## ABCF1 (ATP binding cassette subfamily F member 1) in Macaca fascicularis

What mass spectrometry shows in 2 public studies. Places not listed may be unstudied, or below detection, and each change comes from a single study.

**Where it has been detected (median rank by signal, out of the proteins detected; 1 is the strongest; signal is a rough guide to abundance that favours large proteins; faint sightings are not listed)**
spinal cord [no. 1600 of 5200 (1 study)]
cerebral cortex [no. 2000 of 5300 (1 study)]
liver [no. 2000 of 4300 (1 study)]